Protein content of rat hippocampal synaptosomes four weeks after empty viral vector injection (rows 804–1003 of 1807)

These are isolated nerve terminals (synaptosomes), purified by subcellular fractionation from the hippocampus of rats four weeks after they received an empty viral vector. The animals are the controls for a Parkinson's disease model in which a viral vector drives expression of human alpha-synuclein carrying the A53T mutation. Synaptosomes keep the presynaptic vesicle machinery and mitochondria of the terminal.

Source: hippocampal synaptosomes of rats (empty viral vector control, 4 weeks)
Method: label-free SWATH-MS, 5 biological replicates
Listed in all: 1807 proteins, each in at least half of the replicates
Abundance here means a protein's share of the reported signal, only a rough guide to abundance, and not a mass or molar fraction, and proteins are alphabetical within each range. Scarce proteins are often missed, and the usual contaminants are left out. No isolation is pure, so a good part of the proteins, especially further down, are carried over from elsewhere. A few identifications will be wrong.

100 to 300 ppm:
A0A096MJG7
A0A0G2JSQ4
A0A0G2JU11
A0A0G2JUX5
Abhd11
Abhd12
Acaa1b
Acot13
Acsf2
Actr1b
Actr3b
Adam11
Adcy9
Ahsa1
Aldh1l1
Aldh3a2
Armc1
B0BNJ4
Brsk1
Cds2
Cfl2
Cisd2
Cntn2
Coasy
Comtd1
Copa
Copb2
Cops4
Csnk2a1
Ctnnd2
Cul3
Cyb5b
D3Z981
D3ZIE9
D3ZNK1
Dbnl
Dclk2
Ddah2
Dgkb
Dlgap1
Dmtn
Dstn
Eci1
Eci2
Ehd1
Elfn2
Epha4
Exoc5
Exoc7
F8WFK6
Faah
Fam162a
Farsb
Fkbp2
Folh1
G3V774
G3V984
G6pdx
Gba1
Gfm1
Glod4
Gnai3
Gnb5
Gpd1
Grb2
Grin2b
Grpel1
Gstm5
Gsto1
Gstp1
Hacd3
Hint2
Hnrnpd
Hpcal4
Hsdl2
Hspa1b
Htra2
Idh1
Impact
Ina
Inpp4a
Itm2c
Kif5c
Klc1
Ktn1
L1cam
Lrrc47
Lrrc57
M6pr
Map1s
Mapk3
Mapre2
Mapre3
Mccc2
Me2
Mfn2
Mpc2
Mpst
Mrpl12
Mrps23
Mtmr1
Myl12a
Myo6
Ncam1
Nckipsd
Nlgn3
Nrxn1
Nrxn3
Pals2
Pcyox1l
Pdcd6
Pdk1
Pdpr
Pea15
Pex5l
Pgrmc1
Pgrmc2
Phactr1
Picalm
Pik3r4
Plgrkt
Ppa2
Ppfia3
Ppm1e
Ppme1
Ppp1ca
Ppp2r2a
Ppp5c
Prkaca
Prkacb
Prkar1a
Prkcb
Prkce
Prrt2
Psd
Psma1
Psma5
Psma6
Psmb1
Psmb5
Psmc4
Psmd11
Psmd13
Psmd6
Ptges3
Ptpn11
Q5RKJ7
Q5U362
Q5VLR5
Q66H18
Rab3c
Rab5b
Rab6b
Rap2b
Rpl12
Rpl19
Rpl23
Rpl28
Rpl30
Rpl5
Rplp1
Rps15a
Rps6
Rtraf
Sarm1
Sbf1
Scai
Scamp1
Scarb2
Sdhc
Sirt5
Slc12a2
Slc15a2
Slc4a1
Snph
Ssr1
Stx7
Syncrip
Synpo
Syt3
Tars1
Timm21
Timm44
Tmem30a
Tmx1
Tmx4
Tom1l2
Tomm40
Tpd52l2
Tpp1
Tpt1
Tsg101
Uggt1
Upf1
Vars1
Vps26b
Vps51
Washc1
Wdr37
Yars1